== gar1 (H/ACA ribonucleoprotein complex subunit gar1), Schizosaccharomyces pombe ==

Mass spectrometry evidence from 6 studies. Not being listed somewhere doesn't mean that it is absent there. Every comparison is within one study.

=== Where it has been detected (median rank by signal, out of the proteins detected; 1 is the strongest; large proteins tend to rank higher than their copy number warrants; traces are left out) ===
* cultured cells  no. 1600 of 2400 (3 studies, 980 to 1600)

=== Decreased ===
* Schizosaccharomyces pombe whole-cell lysates; phosphate-free medium for 4 h vs before starvation: 1.4×
* Schizosaccharomyces pombe whole-cell lysates; phosphate-free medium for 8 h vs before starvation: 1.8×
* Schizosaccharomyces pombe whole-cell lysates; phosphate-free medium for 12 h vs before starvation: 2×
* Schizosaccharomyces pombe whole-cell lysates; phosphate-free medium for 24 h vs before starvation: 2.2×
* culture medium of Schizosaccharomyces pombe cells grown in defined synthetic medium for 12 h; phosphate starvation for 12 h vs phosphate-replete medium: 2.7× (n=3)

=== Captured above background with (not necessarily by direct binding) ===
* anti-GFP pull-downs from fission yeast cells; Hap2-GFP pull-down vs untagged control: quantified only in Hap2-GFP bait (n=3)